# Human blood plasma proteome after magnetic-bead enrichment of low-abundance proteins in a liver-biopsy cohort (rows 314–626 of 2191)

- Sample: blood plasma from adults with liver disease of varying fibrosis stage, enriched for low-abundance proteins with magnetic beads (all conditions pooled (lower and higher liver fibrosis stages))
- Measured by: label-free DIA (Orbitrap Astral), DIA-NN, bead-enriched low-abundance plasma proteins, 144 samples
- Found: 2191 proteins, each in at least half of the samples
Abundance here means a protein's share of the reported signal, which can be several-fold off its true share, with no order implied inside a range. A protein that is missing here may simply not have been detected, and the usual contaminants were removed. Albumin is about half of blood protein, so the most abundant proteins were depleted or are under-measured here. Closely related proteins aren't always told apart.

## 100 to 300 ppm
AK1 (Adenylate kinase isoenzyme 1) [P00568]; ANGPTL6 (Angiopoietin-related protein 6) [Q8NI99]; CA2 (Carbonic anhydrase 2) [P00918]; CFHR4 (Complement factor H-related protein 4) [Q92496]; EIF4A1 (Eukaryotic initiation factor 4A-I) [P60842]; H4C1 (Histone H4) [P62805]; IGHV2-26 (Immunoglobulin heavy variable 2-26) [A0A0B4J1V2]; IGHV3-73 (Immunoglobulin heavy variable 3-73) [A0A0B4J1V6]; ITGB3 (Integrin beta-3) [P05106]; LDHA (L-lactate dehydrogenase A chain) [P00338]; LOX (Protein-lysine 6-oxidase) [P28300]; NME1 (Nucleoside diphosphate kinase A) [P15531].
PLAT (Tissue-type plasminogen activator) [P00750]; QSOX1 (Sulfhydryl oxidase 1) [O00391]; RAN (GTP-binding nuclear protein Ran) [P62826]; SELL (L-selectin) [P14151]; ST6GAL1 (Beta-galactoside alpha-2,6-sialyltransferase 1) [P15907]; TFRC (Transferrin receptor protein 1) [P02786].

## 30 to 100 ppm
ABCB9 (ABC-type oligopeptide transporter ABCB9) [Q9NP78]; ACP1 (Low molecular weight phosphotyrosine protein phosphatase) [P24666]; ACTN2 (Alpha-actinin-2) [P35609]; ADAMTSL4 (ADAMTS-like protein 4) [Q6UY14]; ADH1B (All-trans-retinol dehydrogenase [NAD(+)] ADH1B) [P00325]; ADIPOQ (Adiponectin) [Q15848]; AGAP2 (Arf-GAP with GTPase, ANK repeat and PH domain-containing protein 2) [Q99490]; AHCY (Adenosylhomocysteinase) [P23526]; AHNAK (Neuroblast differentiation-associated protein AHNAK) [Q09666]; AIDA (Axin interactor, dorsalization-associated protein) [Q96BJ3]; ALDH1A1 (Aldehyde dehydrogenase 1A1) [P00352]; ALDOA (Fructose-bisphosphate aldolase A) [P04075]; ANGPTL3 (Angiopoietin-related protein 3) [Q9Y5C1]; ANGPTL4 (Angiopoietin-related protein 4) [Q9BY76]; ANP32A (Acidic leucine-rich nuclear phosphoprotein 32 family member A) [P39687]; ANP32B (Acidic leucine-rich nuclear phosphoprotein 32 family member B) [Q92688].
AP3D1 (AP-3 complex subunit delta-1) [O14617]; APOL3 (Apolipoprotein L3) [O95236]; ASAP1 (Arf-GAP with SH3 domain, ANK repeat and PH domain-containing protein 1) [Q9ULH1]; ATP5F1A (ATP synthase F(1) complex subunit alpha, mitochondrial) [P25705]; ATP5F1B (ATP synthase F(1) complex subunit beta, mitochondrial) [P06576]; ATP6V1G1 (V-type proton ATPase subunit G 1) [O75348]; BCHE (Cholinesterase) [P06276]; BIN2 (Bridging integrator 2) [Q9UBW5]; BLMH (Bleomycin hydrolase) [Q13867]; BLVRA (Biliverdin reductase A) [P53004]; BPI (Bactericidal permeability-increasing protein) [P17213]; BZW1 (eIF5-mimic protein 2) [Q7L1Q6]; CALM1/CALM2/CALM3 (Calmodulin-1) [P0DP23]; CAND1 (Cullin-associated NEDD8-dissociated protein 1) [Q86VP6]; CARD9 (Caspase recruitment domain-containing protein 9) [Q9H257]; CARS1 (Cysteine--tRNA ligase, cytoplasmic) [P49589].
CAT (Catalase) [P04040]; CAVIN2 (Caveolae-associated protein 2) [O95810]; CCL14 (C-C motif chemokine 14) [Q16627]; CCL18 (C-C motif chemokine 18) [P55774]; CCL5 (C-C motif chemokine 5) [P13501]; CCN2 (CCN family member 2) [P29279]; CCT2 (T-complex protein 1 subunit beta) [P78371]; CCT6A (T-complex protein 1 subunit zeta) [P40227]; CD14 (Monocyte differentiation antigen CD14) [P08571]; CD226 (CD226 antigen) [Q15762]; CD36 (Platelet glycoprotein 4) [P16671]; CD44 (CD44 antigen) [P16070]; CD9 (CD9 antigen) [P21926]; CDC37 (Hsp90 co-chaperone Cdc37) [Q16543]; CDH5 (Cadherin-5) [P33151]; CES1 (Liver carboxylesterase 1) [P23141].
CFHR3 (Complement factor H-related protein 3) [Q02985]; CFP (Properdin) [P27918]; CHL1 (Neural cell adhesion molecule L1-like protein) [O00533]; CHMP5 (Charged multivesicular body protein 5) [Q9NZZ3]; CLASP2 (CLIP-associating protein 2) [O75122]; CLIC1 (Chloride intracellular channel protein 1) [O00299]; COL6A2 (Collagen alpha-2(VI) chain) [P12110]; COL6A3 (Collagen alpha-3(VI) chain) [P12111]; CORO1C (Coronin-1C) [Q9ULV4]; CRISPLD2 (Cysteine-rich secretory protein LCCL domain-containing 2) [Q9H0B8]; CRTAC1 (Cartilage acidic protein 1) [Q9NQ79]; CTSC (Dipeptidyl peptidase 1) [P53634]; CTSG (Cathepsin G) [P08311]; CTSH (Pro-cathepsin H) [P09668]; CTSS (Cathepsin S) [P25774]; CUL5 (Cullin-5) [Q93034].
CYFIP1 (Cytoplasmic FMR1-interacting protein 1) [Q7L576]; DCN (Decorin) [P07585]; DDX46 (Probable ATP-dependent RNA helicase DDX46) [Q7L014]; DENR (Density-regulated protein) [O43583]; DIAPH1 (Protein diaphanous homolog 1) [O60610]; DLST (Dihydrolipoyllysine-residue succinyltransferase component of 2-oxoglutarate dehydrogenase complex, mitochondrial) [P36957]; DMKN (Dermokine) [Q6E0U4]; DMTN (Dematin) [Q08495]; DNAJC3 (DnaJ homolog subfamily C member 3) [Q13217]; DSP (Desmoplakin) [P15924]; ECM2 (Extracellular matrix protein 2) [O94769]; EFEMP1 (EGF-containing fibulin-like extracellular matrix protein 1) [Q12805]; EHD1 (EH domain-containing protein 1) [Q9H4M9]; EIF2S3 (Eukaryotic translation initiation factor 2 subunit 3) [P41091]; EIF3J (Eukaryotic translation initiation factor 3 subunit J) [O75822]; EIF4B (Eukaryotic translation initiation factor 4B) [P23588].
EIF4H (Eukaryotic translation initiation factor 4H) [Q15056]; EIF5 (Eukaryotic translation initiation factor 5) [P55010]; EIF5A (Eukaryotic translation initiation factor 5A-1) [P63241]; ESD (S-formylglutathione hydrolase) [P10768]; EXOC5 (Exocyst complex component 5) [O00471]; EZR (Ezrin) [P15311]; F13A1 (Coagulation factor XIII A chain) [P00488]; F13B (Coagulation factor XIII B chain) [P05160]; FCGR3A (Low affinity immunoglobulin gamma Fc region receptor III-A) [P08637]; FHL1 (Four and a half LIM domains protein 1) [Q13642]; FKBP3 (Peptidyl-prolyl cis-trans isomerase FKBP3) [Q00688]; FRZB (Secreted frizzled-related protein 3) [Q92765]; FUS (RNA-binding protein FUS) [P35637]; GAS6 (Growth arrest-specific protein 6) [Q14393]; GCA (Grancalcin) [P28676]; GMFB (Glia maturation factor beta) [P60983].
GNA13 (Guanine nucleotide-binding protein subunit alpha-13) [Q14344]; GNAI2 (Guanine nucleotide-binding protein G(i) subunit alpha-2) [P04899]; GNB1 (Guanine nucleotide-binding protein G(I)/G(S)/G(T) subunit beta-1) [P62873]; GP1BA (Platelet glycoprotein Ib alpha chain) [P07359]; GP1BB (Platelet glycoprotein Ib beta chain) [P13224]; GP9 (Platelet glycoprotein IX) [P14770]; GPI (Glucose-6-phosphate isomerase) [P06744]; GPX1 (Glutathione peroxidase 1) [P07203]; GSPT2 (Eukaryotic peptide chain release factor GTP-binding subunit ERF3B) [Q8IYD1]; GSTO1 (Glutathione S-transferase omega-1) [P78417]; GTF2F1 (General transcription factor IIF subunit 1) [P35269]; H3C1/H3-3A/H3-4/… (Histone H3.1) [P68431]; HBG1 (Hemoglobin subunit gamma-1) [P69891]; HDGF (Hepatoma-derived growth factor) [P51858]; HLA-A (HLA class I histocompatibility antigen, A alpha chain) [P04439]; HLA-B (HLA class I histocompatibility antigen, B alpha chain) [P01889].
HNRNPA1 (Heterogeneous nuclear ribonucleoprotein A1) [P09651]; HNRNPA3 (Heterogeneous nuclear ribonucleoprotein A3) [P51991]; HNRNPD (Heterogeneous nuclear ribonucleoprotein D0) [Q14103]; HNRNPK (Heterogeneous nuclear ribonucleoprotein K) [P61978]; HNRNPL (Heterogeneous nuclear ribonucleoprotein L) [P14866]; HPSE (Heparanase) [Q9Y251]; HSPA14 (Heat shock 70 kDa protein 14) [Q0VDF9]; HSPA8 (Heat shock cognate 71 kDa protein) [P11142]; HTRA1 (Serine protease HTRA1) [Q92743]; IDH1 (Isocitrate dehydrogenase [NADP] cytoplasmic) [O75874]; IFI16 (Gamma-interferon-inducible protein 16) [Q16666]; IGF2 (Insulin-like growth factor 2) [P01344]; IGFBP1 (Insulin-like growth factor-binding protein 1) [P08833]; IGFBP2 (Insulin-like growth factor-binding protein 2) [P18065]; IGFBP6 (Insulin-like growth factor-binding protein 6) [P24592]; IGHV1-18 (Immunoglobulin heavy variable 1-18) [A0A0C4DH31].
IGHV1-2 (Immunoglobulin heavy variable 1-2) [P23083]; IGHV1-3 (Immunoglobulin heavy variable 1-3) [A0A0C4DH29]; IGHV1-46 (Immunoglobulin heavy variable 1-46) [P01743]; IGHV1-69 (Immunoglobulin heavy variable 1-69) [P01742]; IGHV1-8 (Immunoglobulin heavy variable 1-8) [P0DP01]; IGHV2-70 (Immunoglobulin heavy variable 2-70) [P01814]; IGHV3-64 (Immunoglobulin heavy variable 3-64) [A0A075B6Q5]; IGKV1-16 (Immunoglobulin kappa variable 1-16) [P04430]; IGKV1-8 (Immunoglobulin kappa variable 1-8) [A0A0C4DH67]; IGKV1D-13/IGKV1-13 (Immunoglobulin kappa variable 1D-13) [A0A0B4J2D9]; IGKV1D-16 (Immunoglobulin kappa variable 1D-16) [P01601]; IGLL1 (Immunoglobulin lambda-like polypeptide 1) [P15814]; IGLV3-1 (Immunoglobulin lambda variable 3-1) [P01715]; IGLV3-19 (Immunoglobulin lambda variable 3-19) [P01714]; IGLV5-45 (Immunoglobulin lambda variable 5-45) [A0A087WSX0]; IGLV6-57 (Immunoglobulin lambda variable 6-57) [P01721].
ILF3 (Interleukin enhancer-binding factor 3) [Q12906]; ILK (Scaffold protein ILK) [Q13418]; INHBE (Inhibin beta E chain) [P58166]; IQGAP1 (Ras GTPase-activating-like protein IQGAP1) [P46940]; IQGAP2 (Ras GTPase-activating-like protein IQGAP2) [Q13576]; ISG15 (Ubiquitin-like protein ISG15) [P05161]; ISOC1 (Isochorismatase domain-containing protein 1) [Q96CN7]; ITSN2 (Intersectin-2) [Q9NZM3]; JAKMIP3 (Janus kinase and microtubule-interacting protein 3) [Q5VZ66]; KBTBD11 (Kelch repeat and BTB domain-containing protein 11) [O94819]; KRAS (GTPase KRas) [P01116]; LASP1 (LIM and SH3 domain protein 1) [Q14847]; LCP1 (Plastin-2) [P13796]; LCP2 (Lymphocyte cytosolic protein 2) [Q13094]; LDHB (L-lactate dehydrogenase B chain) [P07195]; LGALS1 (Galectin-1) [P09382].
LIMS1 (LIM and senescent cell antigen-like-containing domain protein 1) [P48059]; LMAN2 (Vesicular integral-membrane protein VIP36) [Q12907]; LOXL1 (Lysyl oxidase homolog 1) [Q08397]; LPIN2 (Phosphatidate phosphatase LPIN2) [Q92539]; LSM6 (U6 snRNA-associated Sm-like protein LSm6) [P62312]; LTBP1 (Latent-transforming growth factor beta-binding protein 1) [Q14766]; LTBP2 (Latent-transforming growth factor beta-binding protein 2) [Q14767]; LYVE1 (Lymphatic vessel endothelial hyaluronic acid receptor 1) [Q9Y5Y7]; MAN1A1 (Mannosyl-oligosaccharide 1,2-alpha-mannosidase IA) [P33908]; MCM2 (DNA replication licensing factor MCM2) [P49736]; MCTS1 (Malignant T-cell-amplified sequence 1) [Q9ULC4]; MMP25 (Matrix metalloproteinase-25) [Q9NPA2]; MMRN2 (Multimerin-2) [Q9H8L6]; MSH2 (DNA mismatch repair protein Msh2) [P43246]; MYH7 (Myosin-7) [P12883]; MYL1 (Myosin light chain 1/3, skeletal muscle isoform) [P05976].
MYL12B/MYL12A (Myosin regulatory light chain 12B) [O14950]; MYL9 (Myosin regulatory light polypeptide 9) [P24844]; NACA (Nascent polypeptide-associated complex subunit alpha, muscle-specific form) [E9PAV3]; NAP1L1 (Nucleosome assembly protein 1-like 1) [P55209]; NAP1L4 (Nucleosome assembly protein 1-like 4) [Q99733]; NBEAL1 (Neurobeachin-like protein 1) [Q6ZS30]; NCL (Nucleolin) [P19338]; NPNT (Nephronectin) [Q6UXI9]; OAF (Out at first protein homolog) [Q86UD1]; OLA1 (Obg-like ATPase 1) [Q9NTK5]; OSTF1 (Osteoclast-stimulating factor 1) [Q92882]; OXSR1 (Serine/threonine-protein kinase OSR1) [O95747]; P0DOX6 (Immunoglobulin mu heavy chain); PABPC1 (Polyadenylate-binding protein 1) [P11940]; PACSIN2 (Protein kinase C and casein kinase substrate in neurons protein 2) [Q9UNF0]; PADI4 (Protein-arginine deiminase type-4) [Q9UM07].
PARK7 (Parkinson disease protein 7) [Q99497]; PARVB (Beta-parvin) [Q9HBI1]; PCBP1 (Poly(rC)-binding protein 1) [Q15365]; PCDH11Y (Protocadherin-11 Y-linked) [Q9BZA8]; PCOLCE2 (Procollagen C-endopeptidase enhancer 2) [Q9UKZ9]; PCSK9 (Proprotein convertase subtilisin/kexin type 9) [Q8NBP7]; PDAP1 (28 kDa heat- and acid-stable phosphoprotein) [Q13442]; PDIA3 (Protein disulfide-isomerase A3) [P30101]; PEBP4 (Phosphatidylethanolamine-binding protein 4) [Q96S96]; PGD (6-phosphogluconate dehydrogenase, decarboxylating) [P52209]; PGK1 (Phosphoglycerate kinase 1) [P00558]; PI16 (Peptidase inhibitor 16) [Q6UXB8]; PIGR (Polymeric immunoglobulin receptor) [P01833]; PIK3CD (Phosphatidylinositol 4,5-bisphosphate 3-kinase catalytic subunit delta isoform) [O00329]; PIN1 (Peptidyl-prolyl cis-trans isomerase NIMA-interacting 1) [Q13526]; PKHD1L1 (Fibrocystin-L) [Q86WI1].
PKM (Pyruvate kinase PKM) [P14618]; PLA2G7 (Platelet-activating factor acetylhydrolase) [Q13093]; PLIN4 (Perilipin-4) [Q96Q06]; PLXDC2 (Plexin domain-containing protein 2) [Q6UX71]; PPP2R1A (Serine/threonine-protein phosphatase 2A 65 kDa regulatory subunit A alpha isoform) [P30153]; PRAP1 (Proline-rich acidic protein 1) [Q96NZ9]; PRDX1 (Peroxiredoxin-1) [Q06830]; PRDX5 (Peroxiredoxin-5, mitochondrial) [P30044]; PRKAR2A (cAMP-dependent protein kinase type II-alpha regulatory subunit) [P13861]; PRPS1 (Ribose-phosphate pyrophosphokinase 1) [P60891]; PSME1 (Proteasome activator complex subunit 1) [Q06323]; PSTPIP2 (Proline-serine-threonine phosphatase-interacting protein 2) [Q9H939]; PTEN (Phosphatidylinositol 3,4,5-trisphosphate 3-phosphatase and dual-specificity protein phosphatase PTEN) [P60484]; PTGDS (Prostaglandin-H2 D-isomerase) [P41222]; PZP (Pregnancy zone protein) [P20742]; RAB35 (Ras-related protein Rab-35) [Q15286].
RAB8A (Ras-related protein Rab-8A) [P61006]; RAC2 (Ras-related C3 botulinum toxin substrate 2) [P15153]; RASSF5 (Ras association domain-containing protein 5) [Q8WWW0]; RBM3 (RNA-binding protein 3) [P98179]; RDX (Radixin) [P35241]; RETN (Resistin) [Q9HD89]; RHOA (Transforming protein RhoA) [P61586]; RNASE3 (Eosinophil cationic protein) [P12724]; RNF40 (E3 ubiquitin-protein ligase BRE1B) [O75150]; RPL10A (Large ribosomal subunit protein uL1) [P62906]; RPL22 (Large ribosomal subunit protein eL22) [P35268]; RPL30 (Large ribosomal subunit protein eL30) [P62888]; RPLP0 (Large ribosomal subunit protein uL10) [P05388]; RPLP2 (Large ribosomal subunit protein P2) [P05387]; RPS25 (Small ribosomal subunit protein eS25) [P62851]; RPS8 (Small ribosomal subunit protein eS8) [P62241].
RSU1 (Ras suppressor protein 1) [Q15404]; S100A12 (Protein S100-A12) [P80511]; S100A6 (Protein S100-A6) [P06703]; SAE1 (SUMO-activating enzyme subunit 1) [Q9UBE0]; SAR1A (Small COPII coat GTPase SAR1A) [Q9NR31]; SEPTIN2 (Septin-2) [Q15019]; SEPTIN6 (Septin-6) [Q14141]; SEPTIN7 (Septin-7) [Q16181]; SERPINB1 (Leukocyte elastase inhibitor) [P30740]; SHBG (Sex hormone-binding globulin) [P04278]; SLIT1 (Slit homolog 1 protein) [O75093]; SMARCB1 (SWI/SNF-related matrix-associated actin-dependent regulator of chromatin subfamily B member 1) [Q12824]; SMCHD1 (Structural maintenance of chromosomes flexible hinge domain-containing protein 1) [A6NHR9]; SNCA (Alpha-synuclein) [P37840]; SNRNP200 (U5 small nuclear ribonucleoprotein 200 kDa helicase) [O75643]; SNX9 (Sorting nexin-9) [Q9Y5X1].
SOD3 (Extracellular superoxide dismutase [Cu-Zn]) [P08294]; SPARCL1 (SPARC-like protein 1) [Q14515]; SPINK5 (Serine protease inhibitor Kazal-type 5) [Q9NQ38]; SPON1 (Spondin-1) [Q9HCB6]; SPTB (Spectrin beta chain, erythrocytic) [P11277]; SRI (Sorcin) [P30626]; SRSF3 (Serine/arginine-rich splicing factor 3) [P84103]; ST3GAL6 (Type 2 lactosamine alpha-2,3-sialyltransferase) [Q9Y274]; STK24 (Serine/threonine-protein kinase 24) [Q9Y6E0]; STMN1 (Stathmin) [P16949]; STOM (Stomatin) [P27105]; SUB1 (Activated RNA polymerase II transcriptional coactivator p15) [P53999]; TAGLN2 (Transgelin-2) [P37802]; TBCA (Tubulin-specific chaperone A) [O75347]; TGFB1 (Transforming growth factor beta-1 proprotein) [P01137]; TGFBR3 (Transforming growth factor beta receptor type 3) [Q03167].
TIMP3 (Metalloproteinase inhibitor 3) [P35625]; TKT (Transketolase) [P29401]; TTN (Titin) [Q8WZ42]; TUBA1A (Tubulin alpha-1A chain) [Q71U36]; TUBA4A (Tubulin alpha-4A chain) [P68366]; TUBB (Tubulin beta chain) [P07437]; TUFM (Elongation factor Tu, mitochondrial) [P49411]; TXN (Thioredoxin) [P10599]; UBE2L3 (Ubiquitin-conjugating enzyme E2 L3) [P68036]; USP14 (Ubiquitin carboxyl-terminal hydrolase 14) [P54578]; USP15 (Ubiquitin carboxyl-terminal hydrolase 15) [Q9Y4E8]; VASN (Vasorin) [Q6EMK4]; VAV3 (Guanine nucleotide exchange factor VAV3) [Q9UKW4]; VCAM1 (Vascular cell adhesion protein 1) [P19320]; VCAN (Versican core protein) [P13611]; VCL (Vinculin) [P18206].
VPS4B (Vacuolar protein sorting-associated protein 4B) [O75351]; VWF (von Willebrand factor) [P04275]; WAS (Actin nucleation-promoting factor WAS) [P42768]; YARS1 (Tyrosine--tRNA ligase, cytoplasmic) [P54577]; YWHAB (14-3-3 protein beta/alpha) [P31946]; YWHAZ (14-3-3 protein zeta/delta) [P63104]; ZYX (Zyxin) [Q15942].